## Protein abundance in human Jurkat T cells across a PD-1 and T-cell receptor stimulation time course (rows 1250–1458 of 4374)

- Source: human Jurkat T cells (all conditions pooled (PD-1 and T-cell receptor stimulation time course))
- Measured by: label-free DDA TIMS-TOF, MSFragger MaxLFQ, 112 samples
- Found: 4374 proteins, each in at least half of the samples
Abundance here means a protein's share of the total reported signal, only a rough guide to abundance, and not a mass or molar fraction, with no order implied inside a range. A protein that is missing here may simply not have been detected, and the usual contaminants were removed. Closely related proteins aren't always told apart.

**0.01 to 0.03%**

| Gene name | Protein id | Protein name |
| --- | --- | --- |
| AAMP | Q13685 | Angio-associated migratory cell protein |
| ABHD10 | Q9NUJ1 | Palmitoyl-protein thioesterase ABHD10, mitochondrial |
| ABT1 | Q9ULW3 | Activator of basal transcription 1 |
| ACADVL | P49748 | Very long-chain specific acyl-CoA dehydrogenase, mitochondrial |
| ACP1 | P24666 | Low molecular weight phosphotyrosine protein phosphatase |
| ACSF3 | Q4G176 | Malonate--CoA ligase ACSF3, mitochondrial |
| ACSL4 | O60488 | Long-chain-fatty-acid--CoA ligase 4 |
| ADD1 | P35611 | Alpha-adducin |
| ADI1 | Q9BV57 | Acireductone dioxygenase |
| AFG3L2 | Q9Y4W6 | Mitochondrial inner membrane m-AAA protease component AFG3L2 |
| ANXA7 | P20073 | Annexin A7 |
| ARHGAP45 | Q92619 | Rho GTPase-activating protein 45 |
| ARHGEF6 | Q15052 | Rho guanine nucleotide exchange factor 6 |
| ARID1A | O14497 | AT-rich interactive domain-containing protein 1A |
| ASF1A | Q9Y294 | Histone chaperone ASF1A |
| ATAD2 | Q6PL18 | ATPase family AAA domain-containing protein 2 |
| ATP2B4 | P23634 | Plasma membrane calcium-transporting ATPase 4 |
| BAG4 | O95429 | BAG family molecular chaperone regulator 4 |
| BCCIP | Q9P287 | BRCA2 and CDKN1A-interacting protein |
| BCL11B | Q9C0K0 | B-cell lymphoma/leukemia 11B |
| BPNT1 | O95861 | 3'(2'),5'-bisphosphate nucleotidase 1 |
| C1orf52 | Q8N6N3 | UPF0690 protein C1orf52 |
| C9orf78 | Q9NZ63 | Splicing factor C9orf78 |
| CAB39 | Q9Y376 | Calcium-binding protein 39 |
| CARM1 | Q86X55 | Histone-arginine methyltransferase CARM1 |
| CARS1 | P49589 | Cysteine--tRNA ligase, cytoplasmic |
| CBX1 | P83916 | Chromobox protein homolog 1 |
| CBX8 | Q9HC52 | Chromobox protein homolog 8 |
| CCAR1 | Q8IX12 | Cell division cycle and apoptosis regulator protein 1 |
| CD81 | P60033 | CD81 antigen |
| CDK9 | P50750 | Cyclin-dependent kinase 9 |
| CHTOP | Q9Y3Y2 | Chromatin target of PRMT1 protein |
| CLTB | P09497 | Clathrin light chain B |
| CMTR1 | Q8N1G2 | Cap-specific mRNA (nucleoside-2'-O-)-methyltransferase 1 |
| CNDP2 | Q96KP4 | Cytosolic non-specific dipeptidase |
| CNOT1 | A5YKK6 | CCR4-NOT transcription complex subunit 1 |
| CNOT9 | Q92600 | CCR4-NOT transcription complex subunit 9 |
| CNPY2 | Q9Y2B0 | Protein canopy homolog 2 |
| COA6 | Q5JTJ3 | Cytochrome c oxidase assembly factor 6 homolog |
| COMMD9 | Q9P000 | COMM domain-containing protein 9 |
| COPS3 | Q9UNS2 | COP9 signalosome complex subunit 3 |
| COPS6 | Q7L5N1 | COP9 signalosome complex subunit 6 |
| COPZ1 | P61923 | Coatomer subunit zeta-1 |
| CORO1C | Q9ULV4 | Coronin-1C |
| CPSF7 | Q8N684 | Cleavage and polyadenylation specificity factor subunit 7 |
| CSTF1 | Q05048 | Cleavage stimulation factor subunit 1 |
| CTNNBL1 | Q8WYA6 | Beta-catenin-like protein 1 |
| CUL5 | Q93034 | Cullin-5 |
| CYC1 | P08574 | Cytochrome c1, heme protein, mitochondrial |
| DCPS | Q96C86 | m7GpppX diphosphatase |
| DCTPP1 | Q9H773 | dCTP pyrophosphatase 1 |
| DDOST | P39656 | Dolichyl-diphosphooligosaccharide--protein glycosyltransferase 48 kDa subunit |
| DFFA | O00273 | DNA fragmentation factor subunit alpha |
| DHCR24 | Q15392 | Delta(24)-sterol reductase |
| DHCR7 | Q9UBM7 | 7-dehydrocholesterol reductase |
| DNAJA3 | Q96EY1 | DnaJ homolog subfamily A member 3, mitochondrial |
| DNAJC8 | O75937 | DnaJ homolog subfamily C member 8 |
| DRG1 | Q9Y295 | Developmentally-regulated GTP-binding protein 1 |
| DTYMK | P23919 | Thymidylate kinase |
| EED | O75530 | Polycomb protein EED |
| EIF4A2 | Q14240 | Eukaryotic initiation factor 4A-II |
| EMD | P50402 | Emerin |
| EPS15L1 | Q9UBC2 | Epidermal growth factor receptor substrate 15-like 1 |
| ESYT2 | A0FGR8 | Extended synaptotagmin-2 |
| FAF2 | Q96CS3 | FAS-associated factor 2 |
| FAHD2A | Q96GK7 | Oxaloacetate tautomerase FAHD2A, mitochondrial |
| FAM114A2 | Q9NRY5 | Protein FAM114A2 |
| FKBP8 | Q14318 | Peptidyl-prolyl cis-trans isomerase FKBP8 |
| FXR1 | P51114 | RNA-binding protein FXR1 |
| GADD45GIP1 | Q8TAE8 | Large ribosomal subunit protein mL64 |
| GAR1 | Q9NY12 | H/ACA ribonucleoprotein complex subunit 1 |
| GCLC | P48506 | Glutamate--cysteine ligase catalytic subunit |
| GLUL | P15104 | Glutamine synthetase |
| GNG2 | P59768 | Guanine nucleotide-binding protein G(I)/G(S)/G(O) subunit gamma-2 |
| GNPNAT1 | Q96EK6 | Glucosamine 6-phosphate N-acetyltransferase |
| GPS1 | Q13098 | COP9 signalosome complex subunit 1 |
| GSTM1 | P09488 | Glutathione S-transferase Mu 1 |
| GTF2I | P78347 | General transcription factor II-I |
| GTPBP1 | O00178 | GTP-binding protein 1 |
| HIBCH | Q6NVY1 | 3-hydroxyisobutyryl-CoA hydrolase, mitochondrial |
| HINT2 | Q9BX68 | Adenosine 5'-monophosphoramidase HINT2 |
| HIRIP3 | Q9BW71 | HIRA-interacting protein 3 |
| HMGB3 | O15347 | High mobility group protein B3 |
| HNRNPUL2 | Q1KMD3 | Heterogeneous nuclear ribonucleoprotein U-like protein 2 |
| HUWE1 | Q7Z6Z7 | E3 ubiquitin-protein ligase HUWE1 |
| HYPK | Q9NX55 | Huntingtin-interacting protein K |
| IDI1 | Q13907 | Isopentenyl-diphosphate Delta-isomerase 1 |
| IFI35 | P80217 | Interferon-induced 35 kDa protein |
| IGF2R | P11717 | Cation-independent mannose-6-phosphate receptor |
| ILKAP | Q9H0C8 | Integrin-linked kinase-associated serine/threonine phosphatase 2C |
| ISCU | Q9H1K1 | Iron-sulfur cluster assembly enzyme ISCU |
| ISG15 | P05161 | Ubiquitin-like protein ISG15 |
| ISY1 | Q9ULR0 | Pre-mRNA-splicing factor ISY1 homolog |
| ITPA | Q9BY32 | Inosine triphosphate pyrophosphatase |
| KCTD5 | Q9NXV2 | BTB/POZ domain-containing protein KCTD5 |
| KDM1A | O60341 | Lysine-specific histone demethylase 1A |
| LANCL1 | O43813 | Glutathione S-transferase LANCL1 |
| LSM14A | Q8ND56 | Protein LSM14 homolog A |
| LSS | P48449 | Lanosterol synthase |
| M6PR | P20645 | Cation-dependent mannose-6-phosphate receptor |
| MAGEA9 | P43362 | Melanoma-associated antigen 9 |
| MAGT1 | Q9H0U3 | Dolichyl-diphosphooligosaccharide--protein glycosyltransferase subunit MAGT1 |
| MESD | Q14696 | LRP chaperone MESD |
| MFAP1 | P55081 | Microfibrillar-associated protein 1 |
| MRPS22 | P82650 | Small ribosomal subunit protein mS22 |
| MYO1B | O43795 | Unconventional myosin-Ib |
| NAA50 | Q9GZZ1 | N-alpha-acetyltransferase 50 |
| NCAPD2 | Q15021 | Condensin complex subunit 1 |
| NCK1 | P16333 | SH2/SH3 adapter protein NCK1 |
| NCLN | Q969V3 | BOS complex subunit NCLN |
| NDUFA13 | Q9P0J0 | NADH dehydrogenase [ubiquinone] 1 alpha subcomplex subunit 13 |
| NDUFA8 | P51970 | NADH dehydrogenase [ubiquinone] 1 alpha subcomplex subunit 8 |
| NDUFS2 | O75306 | NADH dehydrogenase [ubiquinone] iron-sulfur protein 2, mitochondrial |
| NDUFS4 | O43181 | NADH dehydrogenase [ubiquinone] iron-sulfur protein 4, mitochondrial |
| NFKB1 | P19838 | Nuclear factor NF-kappa-B p105 subunit |
| NOC4L | Q9BVI4 | Nucleolar complex protein 4 homolog |
| NOMO2 | Q5JPE7 | BOS complex subunit NOMO2 |
| NSUN5 | Q96P11 | 28S rRNA (cytosine-C(5))-methyltransferase |
| NTMT1 | Q9BV86 | N-terminal Xaa-Pro-Lys N-methyltransferase 1 |
| NUP133 | Q8WUM0 | Nuclear pore complex protein Nup133 |
| NUP37 | Q8NFH4 | Nucleoporin Nup37 |
| NUP98 | P52948 | Nuclear pore complex protein Nup98-Nup96 |
| OCIAD1 | Q9NX40 | OCIA domain-containing protein 1 |
| ORMDL1 | Q9P0S3 | ORM1-like protein 1 |
| PARN | O95453 | Poly(A)-specific ribonuclease PARN |
| PCNP | Q8WW12 | PEST proteolytic signal-containing nuclear protein |
| PDE4DIP | Q5VU43 | Myomegalin |
| PDHA1 | P08559 | Pyruvate dehydrogenase E1 component subunit alpha, somatic form, mitochondrial |
| PDS5A | Q29RF7 | Sister chromatid cohesion protein PDS5 homolog A |
| PEA15 | Q15121 | Astrocytic phosphoprotein PEA-15 |
| PEX3 | P56589 | Peroxisomal biogenesis factor 3 |
| PFDN1 | O60925 | Prefoldin subunit 1 |
| PGAM5 | Q96HS1 | Serine/threonine-protein phosphatase PGAM5, mitochondrial |
| PHPT1 | Q9NRX4 | 14 kDa phosphohistidine phosphatase |
| PIK3R4 | Q99570 | Phosphoinositide 3-kinase regulatory subunit 4 |
| PIP4K2A | P48426 | Phosphatidylinositol 5-phosphate 4-kinase type-2 alpha |
| PITPNB | P48739 | Phosphatidylinositol transfer protein beta isoform |
| PLEC | Q15149 | Plectin |
| POLR1D | P0DPB6 | DNA-directed RNA polymerases I and III subunit RPAC2 |
| POLR2B | P30876 | DNA-directed RNA polymerase II subunit RPB2 |
| PPAT | Q06203 | Amidophosphoribosyltransferase |
| PPIF | P30405 | Peptidyl-prolyl cis-trans isomerase F, mitochondrial |
| PPP2R1B | P30154 | Serine/threonine-protein phosphatase 2A 65 kDa regulatory subunit A beta isoform |
| PPP2R5D | Q14738 | Serine/threonine-protein phosphatase 2A 56 kDa regulatory subunit delta isoform |
| PPP6R3 | Q5H9R7 | Serine/threonine-protein phosphatase 6 regulatory subunit 3 |
| PRKAR2A | P13861 | cAMP-dependent protein kinase type II-alpha regulatory subunit |
| PRPF31 | Q8WWY3 | U4/U6 small nuclear ribonucleoprotein Prp31 |
| PRPF4 | O43172 | U4/U6 small nuclear ribonucleoprotein Prp4 |
| PRPF6 | O94906 | Pre-mRNA-processing factor 6 |
| PSMB4 | P28070 | Proteasome subunit beta type-4 |
| PSMD4 | P55036 | 26S proteasome non-ATPase regulatory subunit 4 |
| PSMD9 | O00233 | 26S proteasome non-ATPase regulatory subunit 9 |
| PTPN1 | P18031 | Tyrosine-protein phosphatase non-receptor type 1 |
| RAB1A | P62820 | Ras-related protein Rab-1A |
| RAD50 | Q92878 | DNA repair protein RAD50 |
| RANBP3 | Q9H6Z4 | Ran-binding protein 3 |
| RBBP9 | O75884 | Serine hydrolase RBBP9 |
| RBM10 | P98175 | RNA-binding protein 10 |
| REXO2 | Q9Y3B8 | Oligoribonuclease, mitochondrial |
| RFC4 | P35249 | Replication factor C subunit 4 |
| RFC5 | P40937 | Replication factor C subunit 5 |
| RIOK1 | Q9BRS2 | Serine/threonine-protein kinase RIO1 |
| RNASEH2C | Q8TDP1 | Ribonuclease H2 subunit C |
| RNPEP | Q9H4A4 | Aminopeptidase B |
| RPRD2 | Q5VT52 | Regulation of nuclear pre-mRNA domain-containing protein 2 |
| SACM1L | Q9NTJ5 | Phosphatidylinositol-3-phosphatase SAC1 |
| SAP30BP | Q9UHR5 | SAP30-binding protein |
| SCCPDH | Q8NBX0 | Saccharopine dehydrogenase-like oxidoreductase |
| SH3BGRL | O75368 | Adapter SH3BGRL |
| SKIC8 | Q9GZS3 | Superkiller complex protein 8 |
| SLC25A3 | Q00325 | Solute carrier family 25 member 3 |
| SMARCD2 | Q92925 | SWI/SNF-related matrix-associated actin-dependent regulator of chromatin subfamily D member 2 |
| SRP68 | Q9UHB9 | Signal recognition particle subunit SRP68 |
| STAG2 | Q8N3U4 | Cohesin subunit SA-2 |
| STAM | Q92783 | Signal transducing adapter molecule 1 |
| STK39 | Q9UEW8 | STE20/SPS1-related proline-alanine-rich protein kinase |
| STXBP2 | Q15833 | Syntaxin-binding protein 2 |
| SWAP70 | Q9UH65 | Switch-associated protein 70 |
| TBCD | Q9BTW9 | Tubulin-specific chaperone D |
| TICAM2 | Q86XR7 | TIR domain-containing adapter molecule 2 |
| TIMM50 | Q3ZCQ8 | Mitochondrial import inner membrane translocase subunit TIM50 |
| TOP1 | P11387 | DNA topoisomerase 1 |
| TOP2A | P11388 | DNA topoisomerase 2-alpha |
| TRMT61A | Q96FX7 | tRNA (adenine(58)-N(1))-methyltransferase catalytic subunit TRMT61A |
| TRNT1 | Q96Q11 | CCA tRNA nucleotidyltransferase 1, mitochondrial |
| TUBGCP4 | Q9UGJ1 | Gamma-tubulin complex component 4 |
| TXNDC12 | O95881 | Thioredoxin domain-containing protein 12 |
| TXNDC5 | Q8NBS9 | Thioredoxin domain-containing protein 5 |
| TXNL1 | O43396 | Thioredoxin-like protein 1 |
| UBE2K | P61086 | Ubiquitin-conjugating enzyme E2 K |
| UBE2R2 | Q712K3 | Ubiquitin-conjugating enzyme E2 R2 |
| UBE3A | Q05086 | Ubiquitin-protein ligase E3A |
| UBQLN2 | Q9UHD9 | Ubiquilin-2 |
| UBXN1 | Q04323 | UBX domain-containing protein 1 |
| UMPS | P11172 | Uridine 5'-monophosphate synthase |
| UQCRB | P14927 | Cytochrome b-c1 complex subunit 7 |
| UQCRH | P07919 | Cytochrome b-c1 complex subunit 6, mitochondrial |
| UTP15 | Q8TED0 | U3 small nucleolar RNA-associated protein 15 homolog |
| VPS26A | O75436 | Vacuolar protein sorting-associated protein 26A |
| VPS28 | Q9UK41 | Vacuolar protein sorting-associated protein 28 homolog |
| VPS29 | Q9UBQ0 | Vacuolar protein sorting-associated protein 29 |
| WDR3 | Q9UNX4 | WD repeat-containing protein 3 |
| WDR77 | Q9BQA1 | Methylosome protein WDR77 |
| WDR82 | Q6UXN9 | WD repeat-containing protein 82 |
| XRCC1 | P18887 | DNA repair protein XRCC1 |
| XRN2 | Q9H0D6 | 5'-3' exoribonuclease 2 |
| YKT6 | O15498 | Synaptobrevin homolog YKT6 |
| ZC3HAV1L | Q96H79 | Zinc finger CCCH-type antiviral protein 1-like |
| ZNF428 | Q96B54 | Zinc finger protein 428 |